## Cannabidiol treatment of IL-1β-stimulated 6D human breast cancer cells derived from MCF-7

6D cells are a clone of the MCF-7 human breast cancer line that responds strongly to the inflammatory cytokine IL-1β. Under IL-1β they undergo an epithelial-mesenchymal transition, losing cell-cell junctions and becoming invasive. Here 6D cells grown with IL-1β for 48 h were rinsed and switched to fresh medium containing 10 µM cannabidiol (CBD) for a further 48 h, which restores an epithelial, less invasive phenotype. They were compared with 6D cells kept with IL-1β.

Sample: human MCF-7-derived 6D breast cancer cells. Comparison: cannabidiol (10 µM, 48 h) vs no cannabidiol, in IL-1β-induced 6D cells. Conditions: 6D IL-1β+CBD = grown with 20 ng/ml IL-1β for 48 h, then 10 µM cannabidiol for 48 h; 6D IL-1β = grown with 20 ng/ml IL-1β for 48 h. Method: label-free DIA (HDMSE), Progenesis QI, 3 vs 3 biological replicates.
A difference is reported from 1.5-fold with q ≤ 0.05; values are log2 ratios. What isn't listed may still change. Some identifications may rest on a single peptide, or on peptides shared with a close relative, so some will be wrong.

Of 1476 proteins tested, 1 was higher and none lower in “6D IL-1β+CBD” than in “6D IL-1β”.

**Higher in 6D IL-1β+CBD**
  NQO1; +1.3, 3/3 agree

NQO1, a quinone reductase and a classic target of the NRF2 antioxidant response, is the protein that rose; CBD is known to engage this oxidative-stress pathway. The treated cells also had IL-1β withdrawn, were moved to fresh medium and spent 48 h longer in culture, with no vehicle-only control, so not every difference can be credited to CBD alone.